**Cricetulus griseus I79_008141 (Serine/threonine-protein phosphatase PGAM5, mitochondrial)**

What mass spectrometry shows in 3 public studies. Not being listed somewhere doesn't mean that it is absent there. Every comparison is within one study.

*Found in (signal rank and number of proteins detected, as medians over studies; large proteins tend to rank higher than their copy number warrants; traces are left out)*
* CHO-K1GS cells | no. 710 of 4700 (1 study)
* CHO-K1 cells | no. 1100 of 5000 (2 studies)

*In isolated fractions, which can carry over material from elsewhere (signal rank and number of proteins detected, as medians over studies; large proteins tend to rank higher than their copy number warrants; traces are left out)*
* CHO cells, subcellular fractions pooled | no. 1100 of 4600 (1 study)